Mus musculus Rab3ip – Rab-3A-interacting protein

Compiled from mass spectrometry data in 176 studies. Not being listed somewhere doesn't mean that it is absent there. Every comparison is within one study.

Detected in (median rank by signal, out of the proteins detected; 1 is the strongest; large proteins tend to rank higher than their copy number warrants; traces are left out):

gastruloids: no. 770 of 5500 (1 study)
mini-oocytes: no. 1400 of 6000 (1 study)
full-grown oocytes: no. 1600 of 4200 (1 study)
kidney: no. 2000 of 5200 (21 studies, middle half 1700 to 2500)
podocytes: no. 2400 of 7400 (1 study)
muscle stem cells: no. 2300 of 6900 (1 study)
cecum: no. 2000 of 4200 (1 study)
heart left ventricle: no. 2200 of 5000 (3 studies, 2100 to 2600)
Hepa 1-6 cells: no. 2600 of 6100 (2 studies, 2200 to 2900)
pancreatic islets: no. 3100 of 8500 (2 studies, 2900 to 3300)
MIN6 cells: no. 3100 of 8300 (1 study)
muscle: no. 2100 of 3500 (1 study)
microglia: no. 2900 of 6500 (4 studies, 2200 to 6200)
frontal cortex: no. 2800 of 5400 (2 studies, 2600 to 3000)
hippocampus: no. 3100 of 6600 (12 studies, middle half 2700 to 3600)
retina: no. 2800 of 5300 (6 studies, 1900 to 3700)
left ventricle: no. 2800 of 4900 (4 studies, 2400 to 3100)
cortex: no. 3200 of 6700 (1 study)
kidney tubules: no. 3100 of 6100 (2 studies)
right ventricle: no. 2900 of 4900 (3 studies, 2500 to 2900)
cortical neurons: no. 3000 of 5400 (3 studies, 1600 to 5000)
midbrain: no. 3000 of 5100 (1 study)
heart: no. 2900 of 4700 (15 studies, middle half 2500 to 3200)
NIH-3T3 cells: no. 3500 of 6800 (3 studies, 2200 to 4000)
embryo head: no. 3600 of 7400 (1 study)
primary neurons: no. 4200 of 9200 (1 study)
striatum: no. 3700 of 7200 (4 studies, 2600 to 4500)
BV-2 cells: no. 4000 of 8100 (1 study)
dentate gyrus: no. 3000 of 4700 (1 study)
prefrontal cortex: no. 3500 of 6300 (2 studies, 3300 to 3800)
left atrium: no. 3300 of 5300 (2 studies, 2800 to 3800)
nucleus accumbens: no. 3300 of 5400 (1 study)
cortical neurons (Mus musculus with West Nile virus): no. 3200 of 4800 (1 study)
mIMCD-3 cells: no. 3300 of 5100 (2 studies, 2900 to 3700)
hippocampal neurons: no. 4000 of 7300 (2 studies, 3600 to 4300)
brain endothelial cells: no. 4000 of 7200 (1 study)
brown adipose tissue: no. 3900 of 6600 (2 studies, 2500 to 5200)
B16-F10 cells: no. 4100 of 7400 (1 study)
large intestine: no. 4100 of 7300 (1 study)
Th2 cells: no. 4100 of 7200 (1 study)
stomach: no. 4000 of 7100 (1 study)
brain: no. 4200 of 7600 (9 studies, middle half 3600 to 4500)
thalamus: no. 4600 of 8800 (1 study)
cerebral cortex: no. 4000 of 6700 (4 studies, 2500 to 5200)
round spermatids: no. 3900 of 6100 (2 studies, 3400 to 4400)
embryonic fibroblasts: no. 4100 of 6700 (9 studies, middle half 3200 to 4200)
lung: no. 4200 of 7100 (4 studies, 2200 to 6300)
testis: no. 4300 of 7200 (5 studies, 3300 to 5300)
liver: no. 4100 of 6500 (17 studies, middle half 3500 to 4600)
embryonic stem cells: no. 4000 of 6000 (6 studies, 3100 to 5600)
colon: no. 4700 of 8200 (4 studies, 1900 to 5700)
cerebellum: no. 4300 of 6900 (3 studies, 3100 to 4700)
spermatogonia: no. 4600 of 7300 (1 study)
cardiac outflow tract: no. 4300 of 6200 (1 study)
colon epithelial cells: no. 4900 of 7700 (1 study)
intestine: no. 5000 of 8000 (1 study)
small intestine: no. 4800 of 6900 (1 study)
lung fibroblasts: no. 4900 of 7100 (1 study)
cultured microglia: no. 4900 of 7000 (1 study)
somites: no. 5200 of 7500 (1 study)
CD8+ T cells: no. 5400 of 7900 (1 study)

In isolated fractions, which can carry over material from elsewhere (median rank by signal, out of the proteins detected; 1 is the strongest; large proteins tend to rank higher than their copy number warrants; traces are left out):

mesothelial cells, cytosol: no. 1200 of 4200 (1 study)
kidney, nuclear extract: no. 2100 of 7200 (1 study)

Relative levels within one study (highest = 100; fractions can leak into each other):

left ventricle 100, right ventricle 94, left atrium 40, right atrium 37
kidney 100, brain 38, liver 30
kidney 100, heart 39, stomach 25, large intestine 25, down to lung 15
fractions of neural stem cells: cytosol 100, whole 73, nucleus 43

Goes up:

TLR9 ligand added vs none, in wild-type B cells stimulated with anti-IgM and anti-CD40 — splenic CD23+ B cells from mice, purified and stimulated in vitro — 2.9× (n=4)
TLR9 ligand added vs none, in Rock1 knockout B cells stimulated with anti-IgM and anti-CD40 — splenic CD23+ B cells from mice, purified and stimulated in vitro — 2.6× (n=4)
48 h of epiblast-like cell induction vs untreated — mouse embryonic stem cells (E14TG2a) differentiated towards epiblast-like cells — 2.3× (n=4)
72 h of epiblast-like cell induction vs untreated — mouse embryonic stem cells (E14TG2a) differentiated towards epiblast-like cells — 3× (n=4)
serum/LIF steady state vs 2iL ground state — mouse E14Tg2a embryonic stem cells — quantified only in SL steady state (n=3)
2iL to serum/LIF for 1 day vs 2iL — mouse E14Tg2a embryonic stem cells — quantified only in SL day 1 (n=3)
2iL to serum/LIF for 3 days vs 2iL — mouse E14Tg2a embryonic stem cells — quantified only in SL day 3 (n=3)
2iL to serum/LIF for 7 days vs 2iL — mouse E14Tg2a embryonic stem cells — quantified only in SL day 7 (n=3)
type 2 diabetes (DMSO vehicle) vs healthy control — hippocampus of adult mice — 1.7× (n=4)
ethanol vs untreated, in Bbs4 knockout cells — mouse kidney medullary (KM) cells — quantified only in Bbs4 KO EtOH (n=3)
postnatal day 5 vs day 2 — oocytes isolated from mouse ovaries — 1.8× (n=6)

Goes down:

wild-type C. rodentium-attached cells (6 dpi) vs uninfected — EpCAM+ colonic epithelial cells sorted from distal colon of C57BL/6 mice — 2.8× (n=3)
CRM12 C. rodentium-attached cells (6 dpi) vs uninfected — EpCAM+ colonic epithelial cells sorted from distal colon of C57BL/6 mice — 3.3× (n=3)
ZNG1 mutant vs wild type, both with Beng50 — cultured mouse cells with mutant ZNG1 vs cultured mouse cells with wild-type ZNG1 — 1.8× (n=4)
120 h vs 0 h — mouse embryonic stem cell-derived gastruloids — 1.8× (n=3)
heterozygous Chchd10 mutant knock-in vs wild type — heart tissue of mice — 1.7× (n=4)
6-AN/Cys@ZIF-8 (24 h) vs untreated — mouse Hepa1-6 hepatoma cells — 1.5× (n=4)
wild-type Citrobacter rodentium infection vs uninfected — intestinal epithelial cells isolated from the colon of mice — 1.4× (n=2)
32 °C vs 37 °C, both in 350 mOsm/l medium — quiescent primary lung fibroblasts from mice, grown to confluence in culture — 1.5× (n=2)
Mov10l1 conditional knockout vs littermate control — testes of adult mice — 4.7× (n=5)

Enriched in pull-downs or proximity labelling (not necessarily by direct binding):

BMAL1 pull-down vs IgG, nucleoplasmic fraction at ZT20 — pull-downs from nucleoplasmic fractions of livers of wild-type mice vs pull-downs from pooled nucleoplasmic and nucleolar fractions of livers of wild-type mice — 180× (n=4)
BMAL1 pull-down vs IgG, nucleolar fraction at ZT20 — pull-downs from nucleolar fractions of livers of wild-type mice vs pull-downs from pooled nucleoplasmic and nucleolar fractions of livers of wild-type mice — 130× (n=4)

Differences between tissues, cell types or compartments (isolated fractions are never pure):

kidney vs brain — Mus musculus — 2.6× higher (n=2)
kidney vs liver, ZT4 — Mus musculus nuclear extract — 8.2× higher (n=3)
kidney vs liver, ZT7 — Mus musculus nuclear extract — 9× higher (n=3)
kidney vs liver, ZT10 — Mus musculus nuclear extract — 5.4× higher (n=3)
left atrium vs left ventricle — heart tissue of mice — 2.3× lower (n=3)
liver vs brain — Mus musculus — 1.3× lower (n=2)
nucleus vs cytosol — mouse neural stem cells — 2.3× lower (n=4)
right atrium vs right ventricle — heart tissue of mice — 2.2× lower (n=3)

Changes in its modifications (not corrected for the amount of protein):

S111 phosphorylation (Q68EF0): high KCl (56 mM, 5 min) vs low KCl (5.6 mM, 5 min) — cultured hippocampal neurons from mouse embryos (DIV21) — 1.6× higher (n=4)
S111 phosphorylation (Q68EF0): norepinephrine (30 min) vs untreated — isolated pancreatic islets of mice — 1.5× lower (n=3)
S147 phosphorylation (Q68EF0): HBSS starvation (1 h) vs fed DMEM, in ULK1-re-expressing cells — ULK1/ULK2 double knockout mouse embryonic fibroblasts — 2.7× lower (n=5)
S147 phosphorylation (Q68EF0): 32 °C vs 37 °C, both in 350 mOsm/l medium — quiescent primary lung fibroblasts from mice, grown to confluence in culture — 1.7× lower (n=2)
S147 phosphorylation (Q68EF0): norepinephrine (30 min) vs untreated — isolated pancreatic islets of mice — 1.3× lower (n=3)
S149 phosphorylation (Q68EF0): insulin stimulation vs no insulin, both untreated — 3T3-L1 adipocytes differentiated in culture from fibroblasts — quantified only in control insulin (n=4)
S218 phosphorylation (Q68EF0): 4OHT induction of cRAF-ErT2 (2 h) vs non-induced, both with DMSO — Erk1-knockout, Erk2-null mouse embryonic stem cells expressing analogue-sensitive Erk2 Q103A and inducible cRAF-ErT2 — 2.2× higher (n=3)
S218 phosphorylation (Q68EF0): 1-NM-PP1 vs DMSO pretreatment, both with 4OHT induction — Erk1-knockout, Erk2-null mouse embryonic stem cells expressing analogue-sensitive Erk2 Q103A and inducible cRAF-ErT2 — 2.1× lower (n=3)
S218 phosphorylation (Q68EF0): p38a deletion (4-hydroxytamoxifen) vs ethanol vehicle — mouse mammary tumour cells with a conditional p38a (Mapk14) allele, SILAC-labelled cultures, phosphopeptide-enriched — 1.8× higher (n=7)
S240 phosphorylation (Q68EF0): dexamethasone vs untreated, both insulin-stimulated — mouse 3T3-L1 adipocytes differentiated in culture — 1.7× higher (n=4)